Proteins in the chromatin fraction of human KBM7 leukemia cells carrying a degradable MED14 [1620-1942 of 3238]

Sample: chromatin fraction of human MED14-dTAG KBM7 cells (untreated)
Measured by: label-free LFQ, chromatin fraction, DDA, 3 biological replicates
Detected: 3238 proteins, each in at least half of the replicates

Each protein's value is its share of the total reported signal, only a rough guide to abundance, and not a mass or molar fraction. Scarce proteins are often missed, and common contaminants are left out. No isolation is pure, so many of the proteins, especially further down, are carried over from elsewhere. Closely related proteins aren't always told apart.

symbol	share (ppm)	detected in	annotated in
TASOR2	42	3/3	
PPIL4	41	3/3	nucleus
SENP3	41	3/3	nucleus and nucleolus
RPP30	41	3/3	nucleus and nucleolus
NDUFB11	41	3/3	mitochondrion
BIRC5	41	3/3	cytoplasm and nucleus
GABPA	41	3/3	nucleus
G6PD	41	3/3	cytoplasm and cytosol
GTSE1	41	3/3	cytoplasm and cytoskeleton
NSDHL	41	3/3	endoplasmic reticulum and lipid droplet
EIF4G2	41	3/3	
MTA3	41	3/3	nucleus and cytoplasm
ZNF346	41	3/3	nucleus and nucleolus
PSMC3	41	3/3	cytoplasm and nucleus
PDIA3	41	3/3	endoplasmic reticulum and melanosome
ERI1	41	3/3	cytoplasm and nucleus
NFYA	40	3/3	nucleus
MED27	40	3/3	nucleus
MAT2A	40	3/3	
MT-ATP6	40	3/3	mitochondrion
CDK6	40	3/3	cytoplasm and nucleus
UBE2S	40	3/3	
UBP1	40	3/3	nucleus
RSRC1	40	3/3	nucleus and cytoplasm
HAT1	40	3/3	nucleus and mitochondrion
CORO1A	40	3/3	cytoplasm and cytoskeleton
ARPC5	40	3/3	cytoplasm and cytoskeleton
MED17	40	3/3	nucleus
NDUFB7	40	3/3	mitochondrion
CIZ1	40	3/3	nucleus
ABT1	40	3/3	nucleus and nucleolus
HADH	40	3/3	mitochondrion
NDUFA13	40	3/3	mitochondrion and nucleus
LUZP1	39	3/3	cytoplasm and cytoskeleton
ACOX1	39	3/3	peroxisome
NTPCR	39	3/3	
VEZF1	39	3/3	nucleus
CENPB	39	3/3	nucleus and chromosome
TMEM201	39	3/3	nucleus and cytoplasm
SDHB	39	3/3	mitochondrion
PNISR	39	3/3	nucleus
NSUN5	39	3/3	nucleus and nucleolus
EIF1AX/EIF1AY	39	3/3	cytoplasm
PHF20L1	39	3/3	nucleus
LARP1	39	3/3	cytoplasm and cytoplasmic granule
WDR77	39	3/3	nucleus and cytoplasm
CYFIP2	39	3/3	cytoplasm and nucleus
SPAST	38	3/3	membrane and endoplasmic reticulum
CLPX	38	3/3	mitochondrion
MOV10	38	3/3	cytoplasm and p-body
MOB1A/MOB1B	38	3/3	
IWS1	38	3/3	nucleus
OLA1	38	3/3	cytoplasm and nucleus
CYB5R3	38	3/3	endoplasmic reticulum and mitochondrion
MED24	38	3/3	nucleus
SFXN1	38	3/3	mitochondrion
GEMIN5	38	3/3	nucleus and nucleoplasm
BRAP	38	3/3	cytoplasm
AP2M1	38	3/3	cell membrane and membrane
LSM14A	38	3/3	cytoplasm and p-body
PDCD10	38	3/3	cytoplasm and Golgi
NDUFS4	38	3/3	mitochondrion
CLPB	38	3/3	mitochondrion
SUDS3	38	3/3	nucleus
PPP2R1B	38	3/3	
INTS8	38	3/3	nucleus and chromosome
MRPS7	37	3/3	mitochondrion
PDK3	37	3/3	mitochondrion
ATXN2L	37	3/3	membrane and cytoplasm
NACA	37	3/3	cytoplasm and nucleus
SPIN1	37	3/3	nucleus and nucleolus
FAM76B	37	3/3	nucleus
KIF5B	37	3/3	cytoplasm and cytoskeleton
PBX2	37	3/3	nucleus
ARID4A	37	3/3	nucleus
MTX2	37	3/3	mitochondrion
TMEM63B	37	3/3	cell membrane and endoplasmic reticulum
MBD1	37	3/3	nucleus and chromosome
ATF7	37	3/3	nucleus and nucleoplasm
NDUFB3	37	3/3	mitochondrion
SP110	37	3/3	nucleus
ELOA	37	3/3	nucleus
NELFB	37	3/3	nucleus
MED23	37	3/3	nucleus
PRDX3	37	3/3	mitochondrion and cytoplasm
RSU1	37	3/3	
SLX9	37	3/3	nucleus and nucleolus
DNAJC11	37	3/3	mitochondrion
ATF7IP	36	3/3	nucleus
PPIF	36	3/3	mitochondrion
CDC20	36	3/3	cytoplasm and cytoskeleton
ERCC3	36	3/3	nucleus
ATAD3B	36	3/3	mitochondrion
EXOC3	36	3/3	cytoplasm and perinuclear region
CDCA7	36	3/3	nucleus and cytoplasm
ARHGAP11A	36	3/3	nucleus
FOXK2	36	3/3	nucleus and cytoplasm
MRPL11	36	3/3	mitochondrion
RPS15	36	3/3	cytoplasm
SNX3	36	3/3	early endosome and cytoplasmic vesicle
NXT1	36	3/3	nucleus and cytoplasm
NDUFB6	36	3/3	mitochondrion
PIGS	36	3/3	endoplasmic reticulum
C9orf78	36	3/3	nucleus and chromosome
FLNC	36	3/3	cytoplasm and membrane
FAM98A	36	3/3	
DNAJC10	36	3/3	endoplasmic reticulum
VPS29	36	3/3	cytoplasm and membrane
LLPH	36	3/3	nucleus and nucleolus
ATAD2B	36	3/3	nucleus
ERLIN1	36	3/3	endoplasmic reticulum
IRF2BP1	35	3/3	nucleus
SAP30	35	3/3	nucleus
CBFA2T3	35	3/3	nucleus and nucleolus
WASF2	35	3/3	cytoplasm and cytoskeleton
RNASEH2B	35	3/3	nucleus
UHRF2	35	3/3	nucleus and chromosome
RGPD3/RGPD4	35	3/3	
CKS1B	35	3/3	
STIM1	35	3/3	cell membrane and endoplasmic reticulum
CHRAC1	35	3/3	nucleus
SINHCAF	35	3/3	nucleus
SSBP2	35	3/3	nucleus
ORC6	35	3/3	nucleus
ECH1	35	3/3	mitochondrion and peroxisome
RRP36	35	3/3	nucleus and nucleolus
NSMCE4A	35	3/3	nucleus and chromosome
LEMD2	35	3/3	nucleus and cytoplasm
MLH1	35	3/3	nucleus and chromosome
TOMM6	34	3/3	mitochondrion
GMFG	34	3/3	
WRN	34	3/3	nucleus and nucleolus
PPIL2	34	3/3	nucleus
BRK1	34	3/3	cytoplasm and cytoskeleton
MICU2	34	3/3	mitochondrion
NSMCE2	34	3/3	nucleus and chromosome
POLR2L	34	2/3	nucleus and nucleolus
RCN2	34	3/3	endoplasmic reticulum
PRMT5	34	3/3	cytoplasm and nucleus
SYNE3	34	3/3	nucleus and rough endoplasmic reticulum
C15orf39	34	3/3	
RPF1	34	3/3	nucleus and nucleolus
SPC24	34	3/3	nucleus and chromosome
ZMPSTE24	34	3/3	endoplasmic reticulum and nucleus
PIN1	34	3/3	nucleus and cytoplasm
SEC61G	34	3/3	endoplasmic reticulum
STAT3	34	3/3	cytoplasm and nucleus
CAPNS1	34	3/3	cytoplasm and cell membrane
BAZ2B	34	3/3	nucleus
LYN	34	3/3	cell membrane and nucleus
MIS18BP1	34	3/3	nucleus and chromosome
BRD8	34	3/3	nucleus
EMC8	33	3/3	endoplasmic reticulum
SMAD4	33	3/3	cytoplasm and nucleus
ALG3	33	3/3	endoplasmic reticulum
RAB35	33	3/3	cell membrane and membrane
FKBP5	33	3/3	cytoplasm and nucleus
ERCC6L	33	3/3	chromosome and centromere
NAA15	33	3/3	cytoplasm and nucleus
RBM45	33	3/3	cytoplasm and nucleus
CYB5B	33	3/3	mitochondrion
SUPT4H1	33	3/3	nucleus
CCND3	33	3/3	nucleus and cytoplasm
RNH1	33	3/3	cytoplasm and nucleus
YTHDC2	33	3/3	cytoplasm and perinuclear region
ZMAT2	33	3/3	nucleus
INIP	33	3/3	nucleus
CETN2	32	3/3	cytoplasm and cytoskeleton
IDH3B	32	3/3	mitochondrion
MED15	32	3/3	cytoplasm and nucleus
RBM33	32	3/3	nucleus and cytoplasm
RAD23B	32	3/3	nucleus and cytoplasm
CEP170	32	3/3	cytoplasm and cytoskeleton
ZNF800	32	3/3	nucleus
MED4	32	3/3	nucleus
EIF3K	32	3/3	nucleus and cytoplasm
FOXP4	32	3/3	nucleus
TMEM43	32	3/3	endoplasmic reticulum and nucleus
KDM6A	32	3/3	nucleus
HIRA	32	3/3	nucleus and pml body
SRM	32	3/3	
FAM120A	32	3/3	cytoplasm and cell membrane
CORO1C	32	3/3	cell membrane and cell projection
TAF10	32	3/3	nucleus
SCAF1	32	3/3	nucleus
SRCAP	32	3/3	nucleus
SETDB1	31	3/3	nucleus and cytoplasm
NUDT16L1	31	3/3	nucleus
SNX1	31	3/3	endosome membrane and Golgi
LIN54	31	3/3	nucleus
BCL11A	31	3/3	cytoplasm and nucleus
LGALS1	31	3/3	secreted and extracellular space
MNT	31	3/3	nucleus
NDUFAF2	31	3/3	mitochondrion
DUT	31	3/3	nucleus and mitochondrion
DYNC1LI1	31	3/3	cytoplasm and chromosome
C2orf49	31	3/3	nucleus
CMSS1	31	3/3	
UNG	31	3/3	mitochondrion and nucleus
EIF2B4	31	3/3	cytoplasm and cytosol
EXOC6	31	3/3	cytoplasm and perinuclear region
ECHS1	31	3/3	mitochondrion
XPO7	31	3/3	cytoplasm and nucleus
SCFD1	31	3/3	cytoplasm and endoplasmic reticulum
SAMHD1	31	3/3	nucleus and chromosome
CDK2	30	3/3	cytoplasm and cytoskeleton
SENP1	30	3/3	nucleus and cytoplasm
CMTR1	30	3/3	nucleus
STAMBPL1	30	2/3	
TAF9B	30	3/3	nucleus
PRAM1	30	2/3	
AK2	30	3/3	mitochondrion
USP14	30	3/3	cytoplasm and cell membrane
CISD1	30	3/3	mitochondrion
PAFAH1B1	30	3/3	cytoplasm and cytoskeleton
TCF20	30	3/3	nucleus
MED16	30	3/3	nucleus
L3MBTL2	30	3/3	nucleus
TRMT10C	30	3/3	mitochondrion
GPATCH4	30	3/3	
SSU72	30	3/3	nucleus and cytoplasm
ZNF740	30	3/3	nucleus
UQCR10	30	3/3	mitochondrion
CDK8/CDK19	30	3/3	nucleus
BZW1	30	3/3	
MLLT1	29	3/3	nucleus
CUL4A	29	3/3	
CTPS1	29	3/3	cytoplasm and cytosol
ANAPC2	29	3/3	
SUGT1	29	3/3	cytoplasm and nucleus
CHD2	29	3/3	nucleus
TERF1	29	3/3	nucleus and cytoplasm
NDUFA2	29	3/3	mitochondrion
MICU1	29	3/3	mitochondrion
WAC	29	3/3	nucleus
GHITM	29	3/3	mitochondrion
ZNF292	29	3/3	nucleus
WAS	29	3/3	cytoplasm and cytoskeleton
TEC	29	3/3	cytoplasm and cell membrane
PTCD1	29	2/3	mitochondrion
DYNC1I2	29	3/3	cytoplasm and cytoskeleton
PABPC4	29	3/3	cytoplasm
KAT8	29	3/3	nucleus and chromosome
ANXA2/ANXA2P2	29	3/3	secreted and extracellular space
NFIX	29	3/3	
SECISBP2	29	3/3	nucleus and mitochondrion
CDC37	28	3/3	cytoplasm
MRPS9	28	3/3	mitochondrion
SGO2	28	3/3	nucleus and chromosome
NKTR	28	3/3	cell membrane
EXOC2	28	3/3	midbody and midbody ring
TMX1	28	3/3	endoplasmic reticulum and mitochondrion
KLF16	28	3/3	nucleus
TFB2M	28	3/3	mitochondrion
NDUFS7	28	3/3	mitochondrion
STAT5B/STAT5A	28	3/3	cytoplasm and nucleus
NME1/NME2	28	3/3	cytoplasm and nucleus
COPZ1	28	3/3	cytoplasm and Golgi
DNAJC3	28	3/3	endoplasmic reticulum
PSMD4	28	3/3	
APTX	28	3/3	nucleus and nucleoplasm
TIMM9	28	3/3	mitochondrion
MED14	28	3/3	nucleus
NDUFA6	28	3/3	mitochondrion
DTD1	28	3/3	nucleus and cytoplasm
TIMM44	28	3/3	mitochondrion
NDUFB1	28	3/3	mitochondrion
MLKL	28	3/3	cytoplasm and cell membrane
GSTK1	28	3/3	peroxisome
NSMCE3	28	3/3	cytoplasm and nucleus
MRGBP	28	3/3	nucleus
PHF2	28	3/3	nucleus and nucleolus
FGD3	28	2/3	cytoplasm and cytoskeleton
CCDC59	28	3/3	nucleus
CCNT1	28	3/3	nucleus
TUBB6	28	3/3	cytoplasm and cytoskeleton
SQOR	27	3/3	mitochondrion
TRAF3IP3	27	3/3	cell membrane and Golgi
INTS15	27	3/3	nucleus and chromosome
DNAJB6	27	3/3	cytoplasm and perinuclear region
HLTF	27	3/3	cytoplasm and nucleus
XPO5	27	3/3	nucleus and cytoplasm
METTL3	27	3/3	nucleus and cytoplasm
MRFAP1	27	3/3	nucleus and cytoplasm
PDCD6IP	27	3/3	cytoplasm and cytosol
DAXX	27	3/3	cytoplasm and nucleus
RAB10	27	3/3	cytoplasmic vesicle membrane and Golgi
NCAPH2	27	3/3	nucleus and chromosome
FAF2	27	3/3	cytoplasm and lipid droplet
DDX20	27	3/3	cytoplasm and nucleus
CNP	27	3/3	membrane and melanosome
NPAT	27	3/3	nucleus and cajal body
RPS6KA3	27	3/3	nucleus and cytoplasm
EIF3J	27	3/3	cytoplasm
PRKAR2A	27	3/3	cytoplasm and cell membrane
STAU1	27	3/3	cytoplasm and rough endoplasmic reticulum
NR2C2	27	3/3	nucleus
CLP1	27	3/3	nucleus
BRPF1	27	3/3	nucleus and chromosome
EPB41L2	27	3/3	cytoplasm and cytoskeleton
CPNE2	27	3/3	cytoplasm and nucleus
ACOT7	26	3/3	cytoplasm and cytosol
AIMP1	26	3/3	nucleus and cytoplasm
YME1L1	26	3/3	mitochondrion
TTF1	26	3/3	nucleus and nucleolus
NCOR1	26	3/3	nucleus
TTK	26	3/3	
SLC25A4	26	3/3	mitochondrion and membrane
WDR48	26	3/3	nucleus and cytoplasm
KHDC4	26	3/3	nucleus and cytoplasm
NDUFA5	26	3/3	mitochondrion
EDC4	26	3/3	cytoplasm and p-body
DPY19L1	26	3/3	endoplasmic reticulum
NDUFB4	26	3/3	mitochondrion
NEDD8	26	3/3	nucleus
POGLUT1	26	3/3	endoplasmic reticulum
KDM2B	26	3/3	nucleus and nucleolus
SERPINH1	26	3/3	endoplasmic reticulum
PSMD6	26	3/3	
PAXX	26	3/3	nucleus and chromosome
GOLIM4	26	3/3	Golgi and endosome membrane
PPP1R12A	26	3/3	cytoplasm and cytoskeleton
PXK	26	3/3	cytoplasm and cell membrane